Zea mays LOC100191739 (Enzyme of the cupin superfamily) [B4F9Z6]

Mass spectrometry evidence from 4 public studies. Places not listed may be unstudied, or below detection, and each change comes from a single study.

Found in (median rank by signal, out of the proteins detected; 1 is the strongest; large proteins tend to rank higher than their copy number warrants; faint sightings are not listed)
- leaf (Zea mays with Bipolaris maydis)	no. 210 of 680 (1 study)
- leaf	no. 450 of 1500 (2 studies, 440 to 460)

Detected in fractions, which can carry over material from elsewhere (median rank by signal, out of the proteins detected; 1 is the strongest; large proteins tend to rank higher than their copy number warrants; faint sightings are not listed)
- leaf, depleted of abundant proteins	no. 360 of 2100 (1 study)

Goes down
- water stress vs well-watered — leaves of drought-sensitive popcorn inbred line L61 (Zea mays var. everta) — 1.7-fold (n=3)
- drought (10 days) vs well-watered, in inbred B73 — RuBisCO-depleted leaf extracts of maize inbred B73 — 2-fold (n=3)